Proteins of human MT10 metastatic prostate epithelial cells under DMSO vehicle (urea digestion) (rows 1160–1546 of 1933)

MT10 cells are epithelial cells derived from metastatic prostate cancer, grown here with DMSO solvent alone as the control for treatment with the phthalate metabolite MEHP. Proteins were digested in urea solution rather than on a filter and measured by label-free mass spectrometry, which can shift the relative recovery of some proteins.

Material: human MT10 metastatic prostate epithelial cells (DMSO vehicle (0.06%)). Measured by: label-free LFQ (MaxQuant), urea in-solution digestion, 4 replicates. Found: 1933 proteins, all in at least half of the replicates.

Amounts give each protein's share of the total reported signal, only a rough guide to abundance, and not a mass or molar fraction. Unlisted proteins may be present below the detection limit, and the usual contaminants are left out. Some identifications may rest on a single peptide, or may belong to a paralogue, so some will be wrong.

IRF6: 56 ppm; DBNL: 56 ppm; NPM3: 55 ppm; CCS: 55 ppm; NECTIN1: 55 ppm; SLC2A1: 55 ppm; TMED7: 55 ppm; PCYT1A: 55 ppm; AIFM1: 55 ppm; CZIB: 55 ppm; EMG1: 54 ppm; PCNP: 54 ppm, detected in 3 of 4; SEC31A: 54 ppm; FKBP2: 54 ppm; DRG1: 54 ppm; MTREX: 54 ppm; PGAM5: 54 ppm; BRIX1: 54 ppm; VRK1: 54 ppm; HSPA2: 53 ppm; FDFT1: 53 ppm; GRPEL1: 53 ppm, detected in 2 of 4; UGGT1: 53 ppm; GRWD1: 53 ppm; GSTM1: 53 ppm; SF3A2: 52 ppm; PGM2L1: 52 ppm; ABCF1: 52 ppm; G3BP2: 52 ppm; FAF1: 52 ppm.
GRHPR: 52 ppm; NRBP1: 52 ppm; EIF4A2: 52 ppm; CTSB: 52 ppm; ZNF326: 51 ppm; ERLIN2: 51 ppm; CBFB: 51 ppm, detected in 3 of 4; ECI1: 51 ppm; GRB2: 51 ppm; DPH5: 51 ppm; HEXB: 51 ppm; MBNL1: 51 ppm; GCSH: 51 ppm; PPP1R7: 51 ppm; SEC22B: 51 ppm; RRBP1: 51 ppm, detected in 3 of 4; DNAJC3: 51 ppm; RTN3: 51 ppm, detected in 3 of 4; UCHL5: 50 ppm; MEAK7: 50 ppm; SLC25A1: 50 ppm; DRAP1: 49 ppm; UBXN7: 49 ppm; TOP1: 49 ppm, detected in 3 of 4; EBNA1BP2: 49 ppm, detected in 3 of 4; MEMO1: 49 ppm; SSR1: 49 ppm; NSF: 49 ppm; UBASH3B: 48 ppm; PAIP1: 48 ppm.
CLNS1A: 48 ppm, detected in 3 of 4; NAGK: 48 ppm; SNX3: 48 ppm; HCFC1: 48 ppm; FAM50A: 48 ppm, detected in 3 of 4; CTNNB1: 48 ppm; RAP1GDS1: 47 ppm; GNAS: 47 ppm; AP2M1: 47 ppm; SNX12: 47 ppm; GSDME: 47 ppm; CTNNA2: 47 ppm; UBA6: 47 ppm; PCK2: 47 ppm; PIP4K2C: 47 ppm; CSTF2: 47 ppm; XPO7: 47 ppm; TPD52: 47 ppm; PFKM: 47 ppm; PTPN1: 47 ppm; COPS5: 47 ppm; TM9SF3: 47 ppm, detected in 3 of 4; CAB39: 47 ppm; ARL1: 46 ppm; LUC7L2: 46 ppm; NRAS: 46 ppm, detected in 3 of 4; RIC8A: 46 ppm; AP1B1: 46 ppm; FTSJ3: 46 ppm, detected in 3 of 4; OPA1: 46 ppm.
DAP3: 46 ppm; ENAH: 46 ppm; NOMO2: 46 ppm; DCTN1: 46 ppm; SMU1: 46 ppm; EIF3G: 46 ppm; ATP6V1C1: 45 ppm; IDI1: 45 ppm; TJP2: 45 ppm; TBL1XR1: 45 ppm; SH3GL1: 45 ppm; ITGA6: 45 ppm; SEC11A: 45 ppm, detected in 2 of 4; TOMM40: 45 ppm; HSPA4L: 45 ppm; ACO2: 45 ppm; UFD1: 45 ppm; FERMT1: 45 ppm; NT5C2: 45 ppm; DNM2: 45 ppm; CSRP1: 45 ppm, detected in 3 of 4; COASY: 44 ppm; VTA1: 44 ppm; DKC1: 44 ppm, detected in 3 of 4; ATXN10: 44 ppm; SCARB2: 44 ppm; DDX18: 44 ppm; CUTA: 44 ppm; GFUS: 44 ppm; ISOC1: 44 ppm.
ATP6V1E1: 44 ppm, detected in 3 of 4; GMPPB: 44 ppm; HPCAL1: 44 ppm; NUBP2: 44 ppm, detected in 3 of 4; CCDC6: 44 ppm; DHRS9: 43 ppm, detected in 3 of 4; FAF2: 43 ppm; PDAP1: 43 ppm; TM9SF4: 43 ppm; DHRS7: 43 ppm, detected in 3 of 4; MCFD2: 43 ppm; CD59: 43 ppm, detected in 3 of 4; DNAJC8: 43 ppm; PMPCA: 43 ppm; STAMBP: 42 ppm; NAPA: 42 ppm; FOXK1: 42 ppm; SMC4: 42 ppm; WDR43: 42 ppm, detected in 3 of 4; PWP1: 42 ppm; TPM1: 42 ppm, detected in 3 of 4; PAFAH1B1: 42 ppm; NDUFA8: 42 ppm; BCAS2: 42 ppm; DCUN1D1: 42 ppm; CCAR1: 42 ppm; RTCA: 42 ppm; PIR: 41 ppm; TXLNA: 41 ppm; ANXA8L1: 41 ppm.
STK26: 41 ppm; CSTF1: 40 ppm; PRPF4: 40 ppm; LYPLA2: 40 ppm, detected in 2 of 4; RPL22L1: 40 ppm; TBCE: 40 ppm; RAB10: 40 ppm, detected in 2 of 4; CASP4: 40 ppm; PHF5A: 40 ppm; OGA: 40 ppm; BAIAP2: 40 ppm, detected in 3 of 4; PRKAR2A: 40 ppm; FNTA: 39 ppm; NAA10: 39 ppm; AFAP1L2: 39 ppm; SLC25A11: 39 ppm, detected in 3 of 4; PELP1: 39 ppm; H3C1: 39 ppm, detected in 3 of 4; DFFA: 39 ppm, detected in 3 of 4; DLAT: 39 ppm; LSM6: 39 ppm, detected in 3 of 4; MPI: 39 ppm; SNRNP40: 39 ppm; ILK: 38 ppm; GAR1: 38 ppm, detected in 3 of 4; AKR7A2: 38 ppm; PSMD9: 38 ppm, detected in 3 of 4; NCEH1: 38 ppm; OGDH: 38 ppm; CHD4: 38 ppm.
ABCF3: 38 ppm; EXOSC2: 38 ppm; TWF1: 38 ppm; SAMD9: 37 ppm; PDCD4: 37 ppm; ATP5MF: 37 ppm, detected in 3 of 4; VAPA: 37 ppm, detected in 2 of 4; GTF2I: 37 ppm; RBM25: 37 ppm; WDR11: 37 ppm; AP3B1: 37 ppm, detected in 3 of 4; CDK4: 37 ppm; CASP3: 37 ppm; SLFN5: 37 ppm, detected in 3 of 4; RAVER1: 37 ppm; TST: 37 ppm; HEBP1: 37 ppm, detected in 3 of 4; ATG3: 37 ppm; TAX1BP3: 37 ppm; AQR: 36 ppm; NAPRT: 36 ppm, detected in 3 of 4; DDX42: 36 ppm; HDAC2: 36 ppm, detected in 3 of 4; NDUFB10: 36 ppm; UNC45A: 36 ppm; CHMP5: 36 ppm; RPE: 36 ppm; TPP2: 36 ppm; ECPAS: 36 ppm; FAM136A: 35 ppm.
HSDL2: 35 ppm; SMC3: 35 ppm; M6PR: 35 ppm; COPS7A: 35 ppm; SKIC8: 35 ppm; PDHB: 35 ppm; SNX6: 35 ppm; SUCLG2: 34 ppm, detected in 3 of 4; CPSF7: 34 ppm; PLS1: 34 ppm; NUDCD1: 34 ppm; PUM3: 34 ppm; OXSR1: 34 ppm; DYNC1LI1: 34 ppm; RER1: 34 ppm; PTBP3: 34 ppm; GSN: 33 ppm, detected in 3 of 4; FAH: 33 ppm, detected in 3 of 4; CRK: 33 ppm; LRRC40: 33 ppm; ACOX1: 33 ppm; TAF15: 33 ppm; NUP62: 33 ppm; EPB41L1: 33 ppm; ALDH2: 33 ppm; HINT2: 33 ppm, detected in 3 of 4; UBXN1: 33 ppm; ABHD10: 33 ppm; MAP1LC3B: 33 ppm; TP53: 33 ppm, detected in 3 of 4.
PIN4: 33 ppm; FAM120A: 33 ppm; SART1: 33 ppm; GPD2: 33 ppm; LSM4: 33 ppm, detected in 3 of 4; SRRT: 33 ppm; TATDN1: 32 ppm, detected in 3 of 4; NLN: 32 ppm; TCERG1: 32 ppm; RDX: 32 ppm; MOGS: 32 ppm; ATAD3A: 32 ppm, detected in 3 of 4; RO60: 32 ppm; RRS1: 32 ppm; SPTLC1: 32 ppm; NUP133: 32 ppm; SEC16A: 32 ppm; SART3: 32 ppm; EHD2: 32 ppm; ELP1: 32 ppm; VAC14: 32 ppm; PSMD10: 31 ppm, detected in 3 of 4; GSTM3: 31 ppm; SRP19: 31 ppm; DIS3: 31 ppm; PRRC1: 31 ppm; AP3D1: 31 ppm, detected in 3 of 4; DDX47: 31 ppm; FADD: 31 ppm; STXBP2: 31 ppm.
ACADM: 31 ppm; RPL7L1: 31 ppm, detected in 3 of 4; PSMB8: 31 ppm; GBA1: 31 ppm; ESRP1: 31 ppm, detected in 3 of 4; STK24: 31 ppm; KIF5B: 31 ppm; GAPVD1: 30 ppm; SCRN1: 30 ppm; OCIAD1: 30 ppm; LRPAP1: 30 ppm, detected in 2 of 4; PEPD: 30 ppm; SEC23IP: 30 ppm; TK1: 30 ppm, detected in 3 of 4; STXBP3: 30 ppm; TUBA1A: 30 ppm; EPS15: 30 ppm; ACAD9: 30 ppm; ADRM1: 30 ppm; DAD1: 30 ppm, detected in 3 of 4; GLTP: 30 ppm; COPS8: 30 ppm; CTNNBL1: 30 ppm; IFI16: 30 ppm; GET4: 29 ppm; RELA: 29 ppm, detected in 3 of 4; NUP160: 29 ppm; PPID: 29 ppm, detected in 3 of 4; CLUH: 29 ppm; NAT10: 29 ppm.
INPP4B: 29 ppm; THOP1: 29 ppm; NCAPG: 29 ppm; TRA2A: 29 ppm, detected in 3 of 4; PPP6C: 29 ppm; BCAR1: 29 ppm, detected in 3 of 4; IGF2BP2: 29 ppm, detected in 3 of 4; SSR3: 29 ppm; ATP6V1H: 28 ppm; GIPC1: 28 ppm; COLGALT1: 28 ppm, detected in 3 of 4; UROD: 28 ppm; ITPR3: 28 ppm, detected in 2 of 4; CYP51A1: 28 ppm; TIGAR: 28 ppm, detected in 3 of 4; ARL6IP5: 28 ppm; CNP: 28 ppm; UBLCP1: 28 ppm; MTHFD2: 28 ppm; DSG2: 28 ppm; TIPRL: 28 ppm; RAE1: 28 ppm; POLE3: 28 ppm; PTRH2: 28 ppm, detected in 3 of 4; UBA3: 28 ppm, detected in 3 of 4; AP1M2: 27 ppm; MYO1C: 27 ppm; NIT1: 27 ppm; RBM12: 27 ppm, detected in 3 of 4; GINS3: 27 ppm.
CDC73: 27 ppm, detected in 3 of 4; RALB: 27 ppm, detected in 3 of 4; SEPTIN8: 27 ppm; CDK2: 27 ppm; LUC7L3: 27 ppm, detected in 3 of 4; SRRM2: 27 ppm, detected in 2 of 4; UBE2C: 27 ppm; NUDT5: 26 ppm, detected in 3 of 4; SEC23B: 26 ppm; NDUFS1: 26 ppm, detected in 3 of 4; FAHD1: 26 ppm; NOL11: 26 ppm; UBE2Z: 26 ppm, detected in 3 of 4; RPS6KA1: 26 ppm; PDS5A: 26 ppm; ENSA: 26 ppm, detected in 2 of 4; EPPK1: 26 ppm; ADPGK: 26 ppm; DNAJA3: 26 ppm, detected in 3 of 4; PRPF31: 26 ppm; TRNT1: 26 ppm; HIBADH: 26 ppm; TBL3: 25 ppm; PDHA1: 25 ppm; MOV10: 25 ppm, detected in 3 of 4; SRPRB: 25 ppm, detected in 2 of 4; DBT: 25 ppm; USP39: 25 ppm; CUL4A: 25 ppm; IPO11: 25 ppm.
MT1X: 25 ppm, detected in 2 of 4; PDXDC1: 25 ppm; USP11: 25 ppm; MTCH2: 25 ppm, detected in 3 of 4; TUBGCP3: 25 ppm, detected in 2 of 4; CPSF3: 25 ppm; GBF1: 25 ppm; NOLC1: 25 ppm, detected in 2 of 4; EMC1: 25 ppm; THOC2: 24 ppm; GRSF1: 24 ppm; MICOS13: 24 ppm; PRPSAP2: 24 ppm; CLPB: 24 ppm, detected in 3 of 4; AP3M1: 24 ppm; NELFB: 24 ppm; PSIP1: 24 ppm, detected in 3 of 4; CNOT1: 24 ppm; GOLT1B: 24 ppm; GAA: 24 ppm; CPOX: 24 ppm, detected in 3 of 4; GSTK1: 24 ppm; LAMTOR2: 24 ppm, detected in 3 of 4; TIMM50: 24 ppm; SDHA: 24 ppm; CTSA: 23 ppm; TM9SF2: 23 ppm.